Mt-nd1 (NADH-ubiquinone oxidoreductase chain 1) in Rattus norvegicus

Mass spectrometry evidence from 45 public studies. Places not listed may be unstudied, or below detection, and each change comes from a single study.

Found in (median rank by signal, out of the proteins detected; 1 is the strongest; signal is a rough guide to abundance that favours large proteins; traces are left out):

- cultured neuronal cells; no. 380 of 6300 (1 study)
- heart left ventricle; no. 470 of 3400 (3 studies, 290 to 580)
- heart ventricle; no. 510 of 2100 (1 study)
- atrial cardiomyocytes; no. 730 of 4400 (1 study)
- heart; no. 720 of 3100 (12 studies, middle half 380 to 1000)
- kidney tubules; no. 1100 of 5900 (1 study)
- trigeminal ganglion; no. 1000 of 4800 (1 study)
- INS-1E cells; no. 1600 of 10000 (1 study)
- neocortex; no. 1000 of 3300 (1 study)
- left ventricle; no. 1500 of 5400 (1 study)
- hippocampus; no. 1600 of 6800 (4 studies, 850 to 2900)
- glomerulus; no. 1600 of 6200 (1 study)
- spinal cord; no. 1600 of 5500 (4 studies, 600 to 4700)
- brain; no. 1700 of 5700 (2 studies, 1300 to 2100)
- biotube graft; no. 910 of 1600 (1 study)
- kidney; no. 2200 of 7600 (2 studies, 1800 to 2500)
- oligodendrocyte precursor cells; no. 1500 of 3400 (1 study)
- medial amygdala; no. 1800 of 4500 (1 study)
- cardiomyocyte-neuron co-culture; no. 1500 of 2500 (1 study)
- INS-1 832/13 cells; no. 1700 of 3200 (1 study)
- right ventricle; no. 1900 of 3200 (2 studies, 560 to 3200)
- cardiomyocytes; no. 1900 of 3000 (1 study)
- right atrium; no. 2800 of 5700 (1 study)
- frontal cortex; no. 2900 of 4800 (1 study)
- left atrium; no. 3200 of 5600 (1 study)
- lateral septum; no. 2600 of 3800 (1 study)
- cerebral cortex; no. 2700 of 3900 (1 study)
- neurointermediate lobe of pituitary; no. 4000 of 7400 (2 studies, 3400 to 4600)

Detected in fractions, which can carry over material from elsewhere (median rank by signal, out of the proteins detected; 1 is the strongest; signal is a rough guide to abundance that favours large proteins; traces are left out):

- INS-1E cells, nucleus; no. 350 of 9300 (1 study)
- INS-1E cells, membranes; no. 1300 of 9300 (1 study)

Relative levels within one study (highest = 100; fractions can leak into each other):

- left ventricle 100, right atrium 30, left atrium 19, right ventricle 16
- fractions of INS-1E cells: nucleus 100, membranes 12, whole 10

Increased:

- Torin1 vs untreated, wild type [rat RCS chondrosarcoma cells]: 1.6× (n=4)
- Torin1 vs untreated, Tex264 knockout [rat RCS chondrosarcoma cells]: 1.8× (n=4)

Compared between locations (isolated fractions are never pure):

- cardiac fibroblasts vs cardiomyocytes [Rattus norvegicus]: 1.9× lower (n=3)
- nucleus vs total lysate [Rattus norvegicus INS-1E cells]: 9.3× higher (n=3)
- left atrium vs left ventricle [heart tissue of rats]: 5.3× lower (n=3)